## At1g12460 (Probable LRR receptor-like serine/threonine-protein kinase At1g12460), Arabidopsis thaliana

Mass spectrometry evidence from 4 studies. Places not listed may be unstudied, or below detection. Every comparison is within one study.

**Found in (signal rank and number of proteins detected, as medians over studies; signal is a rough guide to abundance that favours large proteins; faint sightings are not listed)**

• leaf epidermis  #1600 of 3700 (1 study)
• whole plant  #4300 of 10000 (1 study)
• seedling  #3500 of 6800 (1 study)

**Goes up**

• Arabidopsis thaliana Col-0 plants | nitrogen starvation vs control with nitrogen | quantified only in nitrogen starvation (n=4)